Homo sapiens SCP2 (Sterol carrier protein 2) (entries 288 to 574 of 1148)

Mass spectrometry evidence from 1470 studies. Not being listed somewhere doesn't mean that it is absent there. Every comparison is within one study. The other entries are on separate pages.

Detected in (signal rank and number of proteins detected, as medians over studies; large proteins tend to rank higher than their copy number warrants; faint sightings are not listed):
- PLB-985 cells | rank 730 of 5900 (1 study)
- peripheral blood leukemia cells | rank 710 of 5600 (3 studies, 630 to 780)
- cortical organoids | rank 660 of 4800 (5 studies, 430 to 1400)
- endothelial cells | rank 490 of 2700 (2 studies, 260 to 720)
- circulating osteoprogenitor cells | rank 510 of 2900 (1 study)
- Ewing sarcoma cells | rank 820 of 7300 (1 study)
- HepAD38 cells | rank 630 of 4400 (1 study)
- KG-1a cells | rank 740 of 6000 (1 study)
- AC16 cells (Homo sapiens with Severe acute respiratory syndrome coronavirus 2) | rank 640 of 4400 (1 study)
- neuroepithelial stem cells | rank 550 of 3200 (1 study)
- KG-1 cells | rank 750 of 6000 (1 study)
- QH cells | rank 570 of 3500 (1 study)
- OCI-Ly1 cells | rank 860 of 7900 (1 study)
- WI-38 cells | rank 480 of 2500 (1 study)
- PL45 cells | rank 480 of 2500 (1 study)
- inner foreskin | rank 230 of 580 (1 study)
- neural progenitor cells | rank 730 of 5700 (5 studies, 390 to 1000)
- ovarian clear cell carcinoma cells | rank 760 of 6100 (1 study)
- bone marrow | rank 600 of 3800 (2 studies, 440 to 760)
- cultured adipocytes | rank 760 of 6000 (1 study)
- skin tumor | rank 790 of 6500 (1 study)
- monocyte-derived mature dendritic cells (Homo sapiens with Human alphaherpesvirus 1) | rank 610 of 3900 (1 study)
- NALM-6 cells | rank 880 of 8100 (1 study)
- iPSC-derived myoblasts | rank 740 of 5700 (1 study)
- LOUCY cells | rank 600 of 3600 (1 study)
- MCF10A cells | rank 660 of 4500 (10 studies, middle half 560 to 820)
- BT-20 cells | rank 770 of 6000 (2 studies, 530 to 1000)
- BJ-5ta cells | rank 790 of 6400 (1 study)
- HEK293A cells | rank 660 of 4400 (1 study)
- ovarian tumor | rank 850 of 7300 (3 studies, 790 to 1000)
- prefrontal cortex | rank 920 of 8500 (1 study)
- KARPAS-45 cells | rank 580 of 3400 (1 study)
- OCI cells | rank 540 of 2900 (1 study)
- internal thoracic artery endothelial cells | rank 550 of 3000 (1 study)
- bone marrow leukemic blasts | rank 470 of 2200 (1 study)
- cerebral organoids | rank 740 of 5400 (9 studies, middle half 530 to 1000)
- HFFF2 cells | rank 820 of 6700 (1 study)
- bone marrow mesenchymal stromal cells | rank 700 of 4800 (2 studies, 680 to 730)
- MOLT-4 cells | rank 760 of 5600 (2 studies, 560 to 960)
- LS174T cells | rank 700 of 4700 (2 studies, 550 to 860)
- SW1990 cells | rank 860 of 7000 (1 study)
- kidney | rank 560 of 3000 (9 studies, middle half 440 to 740)
- CFPAC-1 cells | rank 480 of 2200 (2 studies, 400 to 560)
- epidermal keratinocytes | rank 560 of 2900 (3 studies, 430 to 1500)
- peripheral blood AML blasts | rank 760 of 5500 (1 study)
- WM239A cells | rank 870 of 7200 (1 study)
- DKFZ-BT40 cells | rank 770 of 5600 (1 study)
- leukemic stem/progenitor cells | rank 910 of 7800 (1 study)
- BEAS-2B cells | rank 740 of 5100 (2 studies, 640 to 840)
- GAMG cells | rank 870 of 7000 (2 studies, 670 to 1100)
- PEER cells | rank 600 of 3400 (1 study)
- MDA-MB-231-LM2 cells | rank 780 of 5600 (1 study)
- activated CD4+ T cells | rank 610 of 3400 (1 study)
- Huh7 cells (Homo sapiens with Poliovirus) | rank 440 of 1800 (1 study)
- endometrium | rank 660 of 4000 (1 study)
- 1BR3-hTERT cells | rank 910 of 7400 (1 study)
- AsPC-1 cells | rank 670 of 4000 (3 studies, 540 to 740)
- bone marrow plasma cells | rank 740 of 4900 (2 studies, 600 to 880)
- H1792 cells | rank 570 of 2900 (1 study)
- aortic smooth muscle cells | rank 770 of 5300 (1 study)
- SH-SY5Y cells | rank 900 of 7100 (16 studies, middle half 780 to 1200)
- metastatic pancreatic ductal adenocarcinoma tumor | rank 900 of 7000 (1 study)
- NIH:OVCAR-3 cells | rank 750 of 4900 (1 study)
- Merkel cell carcinoma xenograft tumor (Homo sapiens with Mus musculus) | rank 1100 of 11000 (1 study)
- MDA-MB-436 cells | rank 440 of 1600 (1 study)
- neutrophils | rank 600 of 3100 (4 studies, 370 to 780)
- kidney stone | rank 220 of 400 (1 study)
- K029A cells | rank 880 of 6600 (1 study)
- prostate cancer organoids | rank 910 of 7100 (1 study)
- SK-N-SH cells (Homo sapiens with West Nile virus) | rank 620 of 3200 (1 study)
- blood neutrophils | rank 650 of 3500 (10 studies, middle half 480 to 870)
- breast tumor | rank 700 of 4100 (7 studies, 220 to 3200)
- RMG-1 cells | rank 550 of 2500 (1 study)
- thoracic aorta | rank 910 of 6800 (1 study)
- A549 cells | rank 870 of 6200 (30 studies, middle half 680 to 1200)
- trophoblast stem cells | rank 800 of 5200 (2 studies, 680 to 920)
- bronchial epithelial cells | rank 680 of 3700 (3 studies, 560 to 860)
- BxPC-3 cells | rank 640 of 3300 (3 studies, 640 to 820)
- OCI-AML3 cells | rank 730 of 4300 (3 studies, 670 to 2400)
- MDA-MB-415 cells | rank 710 of 4000 (1 study)
- HEK293 cells | rank 830 of 5500 (52 studies, middle half 600 to 1100)
- Hs 766T cells | rank 550 of 2400 (2 studies, 440 to 660)
- HGEK-16 gingival keratinocytes (Homo sapiens with Aggregatibacter aphrophilus) | rank 640 of 3300 (1 study)
- 293T cells | rank 820 of 5400 (2 studies, 530 to 1100)
- SD-1 cells | rank 850 of 5700 (1 study)
- T-REx-293 cells | rank 950 of 7100 (2 studies, 530 to 1400)
- sonicate fluid | rank 590 of 2700 (1 study)
- PSN1 cells | rank 1100 of 8900 (1 study)
- NB4 cells | rank 790 of 4900 (2 studies, 720 to 860)
- OCI-AML5 cells | rank 870 of 5900 (1 study)
- SK-N-SH cells (Homo sapiens with Japanese encephalitis virus) | rank 640 of 3200 (1 study)
- SK-MEL-239 cells | rank 780 of 4700 (1 study)
- HMy2.C1R cells | rank 1000 of 7700 (1 study)
- MCF-7 cells | rank 780 of 4600 (33 studies, middle half 630 to 1000)
- menstrual blood-derived mesenchymal stem cells | rank 410 of 1300 (1 study)
- iPSC-derived midbrain progenitor cells | rank 940 of 6700 (1 study)
- HFFF2 cells (Homo sapiens with Human betaherpesvirus 5) | rank 950 of 6800 (1 study)
- A549 cells (Homo sapiens with Influenza A virus) | rank 970 of 7100 (4 studies, 810 to 1600)
- intestine | rank 560 of 2400 (2 studies, 400 to 720)
- brain organoids (Homo sapiens with Oropouche virus) | rank 840 of 5200 (1 study)
- lung | rank 660 of 3200 (10 studies, middle half 460 to 870)
- induced regulatory T cells | rank 690 of 3500 (1 study)
- UT-7 cells | rank 890 of 5900 (1 study)
- colorectal tumor | rank 740 of 4000 (5 studies, 500 to 1400)
- HEL92.1.7 cells | rank 890 of 5800 (1 study)
- breast | rank 760 of 4200 (4 studies, 600 to 1100)
- right atrium | rank 850 of 5200 (2 studies, 720 to 970)
- pelvis | rank 860 of 5400 (1 study)
- stem cell-derived cerebral organoids | rank 870 of 5600 (1 study)
- U-87 MG cells | rank 1000 of 7400 (3 studies, 750 to 1200)
- P12-ICHIKAWA cells | rank 680 of 3300 (1 study)
- HPAC cells | rank 580 of 2400 (3 studies, 230 to 690)
- MDA-MB-231 cells | rank 760 of 4200 (39 studies, middle half 380 to 1000)
- urothelial cells (Homo sapiens with BK polyomavirus) | rank 1000 of 7500 (1 study)
- embryonic stem cells | rank 1000 of 7100 (6 studies, 540 to 2800)
- prostate tumor xenograft | rank 460 of 1500 (1 study)
- bronchial epithelial cells (Homo sapiens with Severe acute respiratory syndrome-related coronavirus) | rank 880 of 5400 (1 study)
- brain microvascular endothelial cells | rank 830 of 4900 (5 studies, 710 to 1000)
- OE19 cells | rank 680 of 3200 (1 study)
- RS4;11 cells | rank 910 of 5800 (1 study)
- KMS-34 cells | rank 820 of 4700 (1 study)
- HEL cells | rank 890 of 5500 (1 study)
- dermal lymphatic endothelial cells | rank 820 of 4600 (1 study)
- NUGC cells | rank 570 of 2200 (1 study)
- SIG-M5 cells | rank 920 of 5800 (1 study)
- MOLT-16 cells | rank 700 of 3400 (1 study)
- MFM223 and MDA-MB-231 cells | rank 1000 of 6900 (1 study)
- ES-2 cells | rank 840 of 4800 (1 study)
- iPSC-derived dopaminergic neurons | rank 1100 of 8800 (1 study)
- Ramos cells | rank 810 of 4500 (5 studies, 590 to 1000)
- endometrial stromal cells | rank 430 of 1300 (1 study)
- colon | rank 800 of 4400 (7 studies, 360 to 1300)
- soleus muscle | rank 830 of 4700 (2 studies, 680 to 980)
- DLD-1 cells | rank 790 of 4200 (8 studies, middle half 620 to 990)
- pluripotent stem cells | rank 920 of 5600 (1 study)
- adipose-derived stem cells | rank 680 of 3100 (1 study)
- HGEK-16 gingival keratinocytes | rank 680 of 3100 (1 study)
- HEK293T cells | rank 870 of 5100 (48 studies, middle half 640 to 1100)
- kidney organoids | rank 760 of 3800 (2 studies, 650 to 860)
- SUM159PT cells | rank 920 of 5600 (5 studies, 320 to 1300)
- D283 Med cells | rank 1200 of 9600 (1 study)
- SEM cells | rank 1100 of 8100 (1 study)
- myotubes | rank 620 of 2500 (3 studies, 480 to 1100)
- HGEK-16 gingival keratinocytes (Homo sapiens with Aggregatibacter aphrophilus with Aggregatibacter actinomycetemcomitans) | rank 710 of 3300 (1 study)
- ERα-CALUX cells | rank 850 of 4700 (1 study)
- LNCaP-abl cells | rank 530 of 1900 (1 study)
- HBEC3-KT cells | rank 840 of 4600 (1 study)
- urothelial cells | rank 1100 of 7500 (1 study)
- dental pulp stem cells | rank 820 of 4400 (1 study)
- Huh7 cells (Homo sapiens with Zika virus) | rank 530 of 1800 (1 study)
- A549 cells (Homo sapiens with Severe acute respiratory syndrome coronavirus 2) | rank 800 of 4100 (4 studies, 560 to 1300)
- NCI-H23 cells | rank 920 of 5400 (2 studies, 660 to 1200)
- foreskin fibroblasts | rank 680 of 3000 (3 studies, 430 to 790)
- SNU-387 cells | rank 1000 of 6300 (2 studies, 890 to 1100)
- MIA PaCa-2 cells | rank 900 of 5100 (13 studies, middle half 780 to 1200)
- renal proximal tubular epithelial cells (Homo sapiens with BK polyomavirus) | rank 1100 of 7500 (1 study)
- PANC-1 and stellate cell co-culture | rank 590 of 2200 (1 study)
- RPE1 cells | rank 780 of 3800 (4 studies, 610 to 1300)
- MNT-1 cells | rank 970 of 5800 (2 studies, 650 to 1300)
- CD4+CCR6+ T cells | rank 900 of 5000 (1 study)
- myoblasts (Homo sapiens with Zika virus) | rank 730 of 3300 (1 study)
- tumor | rank 1000 of 6200 (1 study)
- H4 neuroglioma cells | rank 750 of 3500 (1 study)
- HGEK-16 gingival keratinocytes (Homo sapiens with Aggregatibacter actinomycetemcomitans) | rank 740 of 3300 (1 study)
- ABC-1 cells | rank 740 of 3300 (1 study)
- dermal microvascular endothelial cells | rank 1100 of 6700 (2 studies, 940 to 1200)
- A549 cells (Homo sapiens with Human adenovirus C serotype 5) | rank 960 of 5600 (1 study)
- bronchial epithelial cells (Homo sapiens with Severe acute respiratory syndrome coronavirus 2) | rank 940 of 5400 (1 study)
- ECRF24 cells | rank 740 of 3300 (1 study)
- umbilical vein endothelial cells | rank 830 of 4100 (6 studies, 390 to 1500)
- skeletal muscle organoids | rank 390 of 920 (1 study)
- proximal colon | rank 510 of 1600 (1 study)
- H226 cells | rank 730 of 3100 (1 study)
- carotid artery | rank 610 of 2200 (1 study)
- HCC827 cells | rank 880 of 4500 (2 studies, 340 to 1400)
- OVSAHO cells | rank 930 of 5000 (1 study)
- heart left ventricle | rank 970 of 5500 (3 studies, 730 to 1200)
- iPSC-derived cardiomyocytes | rank 900 of 4600 (8 studies, middle half 720 to 1200)
- iPSC-derived midbrain dopaminergic neurons | rank 1100 of 6800 (2 studies, 1000 to 1200)
- keratinocytes | rank 850 of 4100 (6 studies, 670 to 1500)
- HaCaT cells | rank 670 of 2500 (9 studies, middle half 640 to 900)
- distal colon | rank 530 of 1600 (1 study)
- Huh1 cells | rank 1000 of 5900 (2 studies, 740 to 1300)
- Caco-2 cells | rank 930 of 4900 (6 studies, 190 to 1800)
- craniopharyngioma | rank 800 of 3600 (1 study)
- HaCaT cells (Homo sapiens with Human alphaherpesvirus 1) | rank 1000 of 5800 (1 study)
- Ewing sarcoma xenograft tumors (Homo sapiens with Mus musculus) | rank 1000 of 5600 (1 study)
- organotypic epidermis | rank 1100 of 6700 (1 study)
- air-liquid interface bronchial epithelial cultures (Homo sapiens with Rhinovirus C) | rank 590 of 1900 (1 study)
- Caki-1 cells | rank 710 of 2800 (2 studies, 610 to 810)
- KM12 cells | rank 1000 of 5500 (2 studies, 390 to 1600)
- HPB-ALL cells | rank 770 of 3200 (1 study)
- myoblasts | rank 700 of 2700 (2 studies, 670 to 740)
- glioblastoma cells | rank 960 of 5000 (6 studies, 420 to 1800)
- pleura | rank 1000 of 5500 (1 study)
- A549-ACE2 cells (Homo sapiens with Severe acute respiratory syndrome coronavirus 2) | rank 1000 of 5700 (3 studies, 940 to 1500)
- neural stem cell spheroids | rank 710 of 2600 (1 study)
- 451Lu cells | rank 870 of 4000 (1 study)
- small intestine epithelium | rank 410 of 890 (1 study)
- ileal surface epithelium | rank 450 of 1100 (1 study)
- U251 cells | rank 1000 of 5400 (3 studies, 670 to 1100)
- choroid plexus organoids | rank 1100 of 6300 (1 study)
- type 1 skeletal muscle fibers | rank 600 of 1900 (1 study)
- podocytes | rank 720 of 2700 (2 studies, 580 to 860)
- renal proximal tubular epithelial cells | rank 1200 of 7500 (1 study)
- chronic lymphocytic leukemia cells | rank 860 of 3800 (3 studies, 840 to 2100)
- iPSC-derived cardiac cells | rank 1200 of 6800 (1 study)
- sputum | rank 660 of 2200 (2 studies, 390 to 920)
- olfactory neuroepithelial cells | rank 760 of 2900 (1 study)
- IGROV1 cells | rank 1000 of 5200 (1 study)
- A431/CCKBR cells | rank 840 of 3500 (1 study)
- HSB-2 cells | rank 810 of 3300 (1 study)
- RPTEC/TERT1 cells | rank 810 of 3300 (2 studies, 790 to 840)
- SGBS preadipocytes | rank 720 of 2600 (1 study)
- COR-L24 cells | rank 1300 of 8500 (1 study)
- A549-ACE2 cells | rank 1100 of 5700 (3 studies, 800 to 1600)
- pluripotent stem cell-derived neurons | rank 900 of 4100 (1 study)
- skull | rank 1000 of 5100 (1 study)
- lung tumor | rank 980 of 4700 (5 studies, 730 to 1500)
- brainstem organoids | rank 780 of 3000 (1 study)
- neural stem cells | rank 1300 of 8400 (2 studies, 760 to 1800)
- HPNE cells | rank 1000 of 4900 (1 study)
- left atrium | rank 1000 of 5300 (1 study)
- mitral valve | rank 780 of 3000 (1 study)
- A2780 cells | rank 1100 of 6100 (4 studies, 710 to 1700)
- SeAx cells | rank 850 of 3500 (1 study)
- Tig120 fibroblasts | rank 850 of 3500 (1 study)
- CD34+ bone marrow cells | rank 930 of 4100 (1 study)
- AML blasts | rank 1100 of 5800 (2 studies, 780 to 1400)
- HK-2 cells | rank 990 of 4600 (2 studies, 980 to 1000)
- T cells | rank 910 of 3900 (6 studies, 460 to 1600)
- SK-MEL-147 cells | rank 1300 of 8000 (1 study)
- MKN cells | rank 690 of 2200 (1 study)
- metastatic tumor | rank 670 of 2100 (1 study)
- H1944 cells | rank 760 of 2700 (1 study)
- diffuse intrinsic pontine glioma cells | rank 750 of 2600 (1 study)
- OKF6/TERT1 cells | rank 950 of 4100 (1 study)
- honeycomb cyst airway | rank 880 of 3500 (1 study)
- double-positive cells | rank 1100 of 5800 (1 study)
- iris | rank 780 of 2800 (1 study)
- N/TERT keratinocytes | rank 1000 of 4700 (1 study)
- ocular surface | rank 590 of 1600 (1 study)
- amniotic fluid cells | rank 780 of 2700 (1 study)
- kidney tubules | rank 1000 of 5000 (1 study)
- monocyte-derived dendritic cells | rank 690 of 2100 (1 study)
- amnion | rank 690 of 2100 (1 study)
- HPAF-II cells | rank 780 of 2700 (3 studies, 550 to 780)
- stratum corneum | rank 890 of 3500 (1 study)
- mammary xenograft tumor (Homo sapiens with Mus musculus) | rank 1400 of 8100 (1 study)
- triple-negative breast cancer cells | rank 720 of 2300 (1 study)
- peripheral blood mononuclear cells | rank 1200 of 5900 (5 studies, 700 to 1400)
- pancreatic islets | rank 1000 of 4700 (3 studies, 1000 to 1600)
- RCC4 cells | rank 1200 of 6300 (1 study)
- BLM cells | rank 1300 of 7700 (1 study)
- saliva | rank 490 of 1000 (2 studies, 460 to 520)
- SW480 cells | rank 1200 of 6700 (8 studies, middle half 830 to 1700)
- Capan-2 cells | rank 750 of 2400 (3 studies, 650 to 800)
- HCT116 cells | rank 1100 of 5100 (34 studies, middle half 850 to 1300)
- C1R cells | rank 720 of 2200 (1 study)
- anterior lens capsule | rank 1100 of 5500 (1 study)
- pancreatic neuroendocrine neoplasm | rank 1300 of 7000 (1 study)
- HK-2 cells (Homo sapiens with Severe acute respiratory syndrome coronavirus 2) | rank 1000 of 4300 (1 study)
- astrocytes | rank 970 of 4000 (3 studies, 340 to 1100)
- SiHa cells (Homo sapiens with Human papillomavirus type 16) | rank 960 of 3900 (1 study)
- bone marrow mesenchymal progenitor cells | rank 910 of 3500 (1 study)
- KM12L4a cells | rank 1200 of 5600 (1 study)
- intrahepatic cholangiocarcinoma cell lines | rank 800 of 2700 (1 study)
- U2OS cells | rank 1100 of 4800 (20 studies, middle half 730 to 1200)
- colon organoids | rank 900 of 3300 (3 studies, 440 to 940)
- subcutaneous adipose tissue | rank 870 of 3100 (4 studies, 530 to 1100)
- type 2 skeletal muscle fibers | rank 680 of 1900 (1 study)
- HCCLM3 cells | rank 1200 of 5800 (1 study)
- peripheral blood leukocytes | rank 1000 of 4100 (1 study)
- colon cancer cells | rank 1200 of 6100 (1 study)
- HUVEC-CS cells | rank 1200 of 5900 (1 study)
- telencephalic organoids | rank 1200 of 5900 (1 study)
- iPSC-derived podocytes | rank 920 of 3400 (1 study)
- KBM-7 cells | rank 1400 of 7500 (1 study)
- KCNR cells | rank 1500 of 8700 (1 study)
- anus | rank 800 of 2600 (1 study)
- ovarian carcinoma | rank 1100 of 4400 (1 study)
- CD4+ CAR-T cells | rank 1100 of 5100 (1 study)
- 2-cell embryo | rank 1200 of 6100 (1 study)
- PC-3 and PC-3M cells | rank 820 of 2600 (1 study)
- iPSC-derived endothelial cells | rank 1300 of 6700 (1 study)
- 143B cells | rank 1100 of 4500 (1 study)
- Huh7 xenograft tumor (Homo sapiens with Mus musculus) | rank 1100 of 4400 (1 study)